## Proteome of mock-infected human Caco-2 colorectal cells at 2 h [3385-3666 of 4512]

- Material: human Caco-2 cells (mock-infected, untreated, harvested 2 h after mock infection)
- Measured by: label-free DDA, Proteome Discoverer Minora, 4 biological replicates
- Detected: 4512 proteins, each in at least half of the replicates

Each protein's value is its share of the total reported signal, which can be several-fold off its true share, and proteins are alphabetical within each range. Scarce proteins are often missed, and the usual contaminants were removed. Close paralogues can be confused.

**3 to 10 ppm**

| gene | description |
| --- | --- |
| A1CF | APOBEC1 complementation factor |
| ABT1 | Activator of basal transcription 1 |
| ACAP2 | Arf-GAP with coiled-coil, ANK repeat and PH domain-containing protein 2 |
| ACP2 | Lysosomal acid phosphatase |
| ACSF3 | Malonate--CoA ligase ACSF3, mitochondrial |
| ACTR5 | Actin-related protein 5 |
| ACY3 | N-acyl-aromatic-L-amino acid amidohydrolase (carboxylate-forming) |
| ADA | Adenosine deaminase |
| ADAM17 | Disintegrin and metalloproteinase domain-containing protein 17 |
| ADI1 | Acireductone dioxygenase |
| ADPRS | ADP-ribosylhydrolase ARH3 |
| AGPAT1 | 1-acyl-sn-glycerol-3-phosphate acyltransferase alpha |
| AHCYL1 | S-adenosylhomocysteine hydrolase-like protein 1 |
| ANKRD52 | Serine/threonine-protein phosphatase 6 regulatory ankyrin repeat subunit C |
| AP1S3 | AP-1 complex subunit sigma-3 |
| APOO | MICOS complex subunit MIC26 |
| APTX | Aprataxin |
| ARHGAP28 | Rho GTPase-activating protein 28 |
| ARMC10 | Armadillo repeat-containing protein 10 |
| ASF1A | Histone chaperone ASF1A |
| ATG4B | Cysteine protease ATG4B |
| ATG9A | Autophagy-related protein 9A |
| AVL9 | Late secretory pathway protein AVL9 homolog |
| BCKDHA | 2-oxoisovalerate dehydrogenase subunit alpha, mitochondrial |
| BET1 | BET1 homolog |
| BIRC6 | Dual E2 ubiquitin-conjugating enzyme/E3 ubiquitin-protein ligase BIRC6 |
| C1D | Nuclear nucleic acid-binding protein C1D |
| C2orf49 | Ashwin |
| C8orf82 | UPF0598 protein C8orf82 |
| CBL | E3 ubiquitin-protein ligase CBL |
| CBR4 | 3-oxoacyl-[acyl-carrier-protein] reductase |
| CCDC137 | Coiled-coil domain-containing protein 137 |
| CCDC22 | Coiled-coil domain-containing protein 22 |
| CCDC59 | Thyroid transcription factor 1-associated protein 26 |
| CCNB2 | G2/mitotic-specific cyclin-B2 |
| CDC20 | Cell division cycle protein 20 homolog |
| CDC40 | Pre-mRNA-processing factor 17 |
| CDX2 | Homeobox protein CDX-2 |
| CEBPA | CCAAT/enhancer-binding protein alpha |
| CEP41 | Centrosomal protein of 41 kDa |
| CGAS | Cyclic GMP-AMP synthase |
| CGGBP1 | CGG triplet repeat-binding protein 1 |
| CHD1 | Chromodomain-helicase-DNA-binding protein 1 |
| CIAO2A | Cytosolic iron-sulfur assembly component 2A |
| CKAP2 | Cytoskeleton-associated protein 2 |
| CLCC1 | Chloride channel CLIC-like protein 1 |
| CLN6 | Ceroid-lipofuscinosis neuronal protein 6 |
| CNOT11 | CCR4-NOT transcription complex subunit 11 |
| CNOT3 | CCR4-NOT transcription complex subunit 3 |
| COG1 | Conserved oligomeric Golgi complex subunit 1 |
| COG5 | Conserved oligomeric Golgi complex subunit 5 |
| COG6 | Conserved oligomeric Golgi complex subunit 6 |
| COMMD3 | COMM domain-containing protein 3 |
| COQ6 | Ubiquinone biosynthesis monooxygenase COQ6, mitochondrial |
| COQ8A | Atypical kinase COQ8A, mitochondrial |
| COX6A1 | Cytochrome c oxidase subunit 6A1, mitochondrial |
| CRYBG1 | Beta/gamma crystallin domain-containing protein 1 |
| CTSL | Procathepsin L |
| DAG1 | Dystroglycan 1 |
| DAPK3 | Death-associated protein kinase 3 |
| DAXX | Death domain-associated protein 6 |
| DBT | Lipoamide acyltransferase component of branched-chain alpha-keto acid dehydrogenase complex, mitochondrial |
| DCP1A | mRNA-decapping enzyme 1A |
| DDX20 | Probable ATP-dependent RNA helicase DDX20 |
| DDX49 | Probable ATP-dependent RNA helicase DDX49 |
| DGLUCY | D-glutamate cyclase, mitochondrial |
| DHODH | Dihydroorotate dehydrogenase (quinone), mitochondrial |
| DHRSX | Polyprenol dehydrogenase |
| DHX57 | Putative ATP-dependent RNA helicase DHX57 |
| DHX8 | ATP-dependent RNA helicase DHX8 |
| DLG3 | Disks large homolog 3 |
| DNAJB6 | DnaJ homolog subfamily B member 6 |
| DNAJC17 | DnaJ homolog subfamily C member 17 |
| DOHH | Deoxyhypusine hydroxylase |
| DPH5 | Diphthine methyl ester synthase |
| DR1 | Protein Dr1 |
| DRAP1 | Dr1-associated corepressor |
| DTX3L | E3 ubiquitin-protein ligase DTX3L |
| DYNLT1 | Dynein light chain Tctex-type 1 |
| EARS2 | Nondiscriminating glutamyl-tRNA synthetase EARS2, mitochondrial |
| EHBP1 | EH domain-binding protein 1 |
| EIF1AD | Probable RNA-binding protein EIF1AD |
| EIF4E2 | Eukaryotic translation initiation factor 4E type 2 |
| EIF4EBP2 | Eukaryotic translation initiation factor 4E-binding protein 2 |
| EPS8L3 | Epidermal growth factor receptor kinase substrate 8-like protein 3 |
| ESCO2 | N-acetyltransferase ESCO2 |
| EXOC8 | Exocyst complex component 8 |
| FAM111B | Serine protease FAM111B |
| FBXO7 | F-box only protein 7 |
| FCGRT | IgG receptor FcRn large subunit p51 |
| FERMT1 | Fermitin family homolog 1 |
| FGD3 | FYVE, RhoGEF and PH domain-containing protein 3 |
| FHOD1 | FH1/FH2 domain-containing protein 1 |
| FITM2 | Acyl-coenzyme A diphosphatase FITM2 |
| FLAD1 | FAD synthase |
| FMC1 | Protein FMC1 homolog |
| FNDC3A | Fibronectin type-III domain-containing protein 3A |
| GATB | Glutamyl-tRNA(Gln) amidotransferase subunit B, mitochondrial |
| GATD1 | Glutamine amidotransferase-like class 1 domain-containing protein 1 |
| GBE1 | 1,4-alpha-glucan-branching enzyme |
| GEMIN6 | Gem-associated protein 6 |
| GFM2 | Ribosome-releasing factor 2, mitochondrial |
| GGPS1 | Geranylgeranyl pyrophosphate synthase |
| GID8 | Glucose-induced degradation protein 8 homolog |
| GIPC2 | PDZ domain-containing protein GIPC2 |
| GOLM2 | Protein GOLM2 |
| GPALPP1 | GPALPP motifs-containing protein 1 |
| GPR89B | Golgi pH regulator B |
| GPT2 | Alanine aminotransferase 2 |
| GSK3A | Glycogen synthase kinase-3 alpha |
| GTF2H2 | General transcription factor IIH subunit 2 |
| GXYLT1 | Glucoside xylosyltransferase 1 |
| HDDC2 | 5'-deoxynucleotidase HDDC2 |
| HMG20A | High mobility group protein 20A |
| HS2ST1 | Heparan sulfate 2-O-sulfotransferase 1 |
| HSPA12A | Heat shock 70 kDa protein 12A |
| IFI35 | Interferon-induced 35 kDa protein |
| IFNGR1 | Interferon gamma receptor 1 |
| IMPA1 | Inositol monophosphatase 1 |
| IMPDH1 | Inosine-5'-monophosphate dehydrogenase 1 |
| INTS14 | Integrator complex subunit 14 |
| IQGAP3 | Ras GTPase-activating-like protein IQGAP3 |
| IRS1 | Insulin receptor substrate 1 |
| ITFG1 | T-cell immunomodulatory protein |
| ITGA1 | Integrin alpha-1 |
| KIAA1191 | Putative monooxygenase p33MONOX |
| KIF13B | Kinesin-like protein KIF13B |
| KIF22 | Kinesin-like protein KIF22 |
| KIN | DNA/RNA-binding protein KIN17 |
| KRAS | GTPase KRas |
| KRT20 | Keratin, type I cytoskeletal 20 |
| LAGE3 | EKC/KEOPS complex subunit LAGE3 |
| LANCL2 | LanC-like protein 2 |
| LCMT1 | Leucine carboxyl methyltransferase 1 |
| LIG1 | DNA ligase 1 |
| LRRC20 | Leucine-rich repeat-containing protein 20 |
| LRRFIP1 | Leucine-rich repeat flightless-interacting protein 1 |
| MAD1L1 | Mitotic spindle assembly checkpoint protein MAD1 |
| MAN2B1 | Lysosomal alpha-mannosidase |
| MAZ | Myc-associated zinc finger protein |
| MDK | Midkine |
| MED15 | Mediator of RNA polymerase II transcription subunit 15 |
| MED8 | Mediator of RNA polymerase II transcription subunit 8 |
| METTL1 | tRNA (guanine-N(7)-)-methyltransferase |
| MIA3 | Transport and Golgi organization protein 1 homolog |
| MMTAG2 | Multiple myeloma tumor-associated protein 2 |
| MOCS3 | Adenylyltransferase and sulfurtransferase MOCS3 |
| MPV17 | Mitochondrial inner membrane protein Mpv17 |
| MRGBP | MRG/MORF4L-binding protein |
| MRPS21 | Small ribosomal subunit protein bS21m |
| MTG1 | Mitochondrial ribosome-associated GTPase 1 |
| MTG2 | Mitochondrial ribosome-associated GTPase 2 |
| NAA35 | N-alpha-acetyltransferase 35, NatC auxiliary subunit |
| NAA40 | N-alpha-acetyltransferase 40 |
| NDUFB8 | NADH dehydrogenase [ubiquinone] 1 beta subcomplex subunit 8, mitochondrial |
| NDUFS6 | NADH dehydrogenase [ubiquinone] iron-sulfur protein 6, mitochondrial |
| NEDD4 | E3 ubiquitin-protein ligase NEDD4 |
| NEMF | Ribosome quality control complex subunit NEMF |
| NIPBL | Nipped-B-like protein |
| NMI | N-myc-interactor |
| OCC1 | Overexpressed in colon carcinoma 1 protein |
| ORC5 | Origin recognition complex subunit 5 |
| OS9 | Protein OS-9 |
| PALS1 | Protein PALS1 |
| PARD3 | Partitioning defective 3 homolog |
| PDRG1 | p53 and DNA damage-regulated protein 1 |
| PHC3 | Polyhomeotic-like protein 3 |
| PHF14 | PHD finger protein 14 |
| PIR | Pirin |
| PLK1 | Serine/threonine-protein kinase PLK1 |
| PML | Protein PML |
| PNKD | Probable thioesterase PNKD |
| POLR1B | DNA-directed RNA polymerase I subunit RPA2 |
| POM121C | Nuclear envelope pore membrane protein POM 121C |
| POMP | Proteasome maturation protein |
| PPP1R13L | RelA-associated inhibitor |
| PPP2R5C | Serine/threonine-protein phosphatase 2A 56 kDa regulatory subunit gamma isoform |
| PPP4R3B | Serine/threonine-protein phosphatase 4 regulatory subunit 3B |
| PRIM2 | DNA primase large subunit |
| PRPSAP1 | Phosphoribosyl pyrophosphate synthase-associated protein 1 |
| PTER | N-acetyltaurine hydrolase |
| PTGR2 | Prostaglandin reductase 2 |
| Q6ZSR9 | Uncharacterized protein FLJ45252 |
| QRSL1 | Glutamyl-tRNA(Gln) amidotransferase subunit A, mitochondrial |
| QTRT1 | Queuine tRNA-ribosyltransferase catalytic subunit 1 |
| RAB20 | Ras-related protein Rab-20 |
| RAB24 | Ras-related protein Rab-24 |
| RAB3D | Ras-related protein Rab-3D |
| RAB8B | Ras-related protein Rab-8B |
| RAD1 | Cell cycle checkpoint protein RAD1 |
| RARS2 | Probable arginine--tRNA ligase, mitochondrial |
| RB1 | Retinoblastoma-associated protein |
| RBBP8NL | RBBP8 N-terminal-like protein |
| RBIS | Ribosomal biogenesis factor |
| RBMS1 | RNA-binding motif, single-stranded-interacting protein 1 |
| RBPMS | RNA-binding protein with multiple splicing |
| RCC1L | RCC1-like G exchanging factor-like protein |
| RDH14 | Retinol dehydrogenase 14 |
| REEP3 | Receptor expression-enhancing protein 3 |
| REPIN1 | DNA-binding protein REPIN1 |
| REPS1 | RalBP1-associated Eps domain-containing protein 1 |
| RINT1 | RAD50-interacting protein 1 |
| RIPK1 | Receptor-interacting serine/threonine-protein kinase 1 |
| RMND1 | Required for meiotic nuclear division protein 1 homolog |
| RNF7 | RING-box protein 2 |
| RPL22L1 | Ribosomal protein eL22-like |
| RPUSD2 | Pseudouridylate synthase RPUSD2 |
| RRP36 | Ribosomal RNA processing protein 36 homolog |
| SAP30 | Histone deacetylase complex subunit SAP30 |
| SCAMP1 | Secretory carrier-associated membrane protein 1 |
| SCO2 | Protein SCO2 homolog, mitochondrial |
| SDCBP | Syntenin-1 |
| SH3KBP1 | SH3 domain-containing kinase-binding protein 1 |
| SLC16A3 | Monocarboxylate transporter 4 |
| SLC19A3 | Thiamine transporter 2 |
| SLC25A15 | Mitochondrial ornithine transporter 1 |
| SLC27A4 | Long-chain fatty acid transport protein 4 |
| SLC29A1 | Equilibrative nucleoside transporter 1 |
| SLC2A8 | Solute carrier family 2, facilitated glucose transporter member 8 |
| SLC38A1 | Sodium-coupled neutral amino acid symporter 1 |
| SLC43A2 | Large neutral amino acids transporter small subunit 4 |
| SLC44A1 | Choline transporter-like protein 1 |
| SLC7A6 | Y+L amino acid transporter 2 |
| SLMAP | Sarcolemmal membrane-associated protein |
| SNTB2 | Beta-2-syntrophin |
| SNX8 | Sorting nexin-8 |
| SP1 | Transcription factor Sp1 |
| SP3 | Transcription factor Sp3 |
| SPAG5 | Sperm-associated antigen 5 |
| SPDL1 | Protein Spindly |
| SPIN1 | Spindlin-1 |
| SPNS1 | Protein spinster homolog 1 |
| SRSF4 | Serine/arginine-rich splicing factor 4 |
| STAG1 | Cohesin subunit SA-1 |
| STAP2 | Signal-transducing adaptor protein 2 |
| STARD7 | StAR-related lipid transfer protein 7, mitochondrial |
| STX16 | Syntaxin-16 |
| STX18 | Syntaxin-18 |
| STXBP3 | Syntaxin-binding protein 3 |
| STXBP6 | Syntaxin-binding protein 6 |
| SULT2A1 | Sulfotransferase 2A1 |
| THNSL1 | Threonine synthase-like 1 |
| TIMM17A | Mitochondrial import inner membrane translocase subunit Tim17-A |
| TM7SF2 | Delta(14)-sterol reductase TM7SF2 |
| TMBIM6 | Bax inhibitor 1 |
| TMED1 | Transmembrane emp24 domain-containing protein 1 |
| TMEM209 | Transmembrane protein 209 |
| TMEM230 | Transmembrane protein 230 |
| TMX3 | Protein disulfide-isomerase TMX3 |
| TNIK | TRAF2 and NCK-interacting protein kinase |
| TOM1 | Target of Myb1 membrane trafficking protein |
| TOX4 | TOX high mobility group box family member 4 |
| TP53BP2 | Apoptosis-stimulating of p53 protein 2 |
| TRAPPC1 | Trafficking protein particle complex subunit 1 |
| TRAPPC2L | Trafficking protein particle complex subunit 2-like protein |
| TRIM2 | Tripartite motif-containing protein 2 |
| TRIP4 | Activating signal cointegrator 1 |
| TRIP6 | Thyroid receptor-interacting protein 6 |
| TRMT11 | tRNA (guanine(10)-N(2))-methyltransferase TRMT11 |
| TRMT5 | tRNA (guanine(37)-N(1))-methyltransferase |
| TSTD1 | Thiosulfate:glutathione sulfurtransferase |
| UBE2A | Ubiquitin-conjugating enzyme E2 A |
| UNG | Uracil-DNA glycosylase |
| UPF2 | Regulator of nonsense transcripts 2 |
| VAMP7 | Vesicle-associated membrane protein 7 |
| VMA22 | Vacuolar ATPase assembly protein VMA22 |
| VPS50 | Syndetin |
| VPS53 | Vacuolar protein sorting-associated protein 53 homolog |
| WARS2 | Tryptophan--tRNA ligase, mitochondrial |
| WDR74 | WD repeat-containing protein 74 |
| WFS1 | Wolframin |
| WIPF2 | WAS/WASL-interacting protein family member 2 |
| WRNIP1 | ATPase WRNIP1 |
| WTAP | Pre-mRNA-splicing regulator WTAP |
| XPA | DNA repair protein complementing XP-A cells |
| YIPF3 | Protein YIPF3 |
| YIPF6 | Protein YIPF6 |
| YTHDF2 | YTH domain-containing family protein 2 |
| ZBED1 | E3 SUMO-protein ligase ZBED1 |
| ZC3HC1 | Zinc finger C3HC-type protein 1 |
| ZFYVE19 | Abscission/NoCut checkpoint regulator |
| ZNF512 | Zinc finger protein 512 |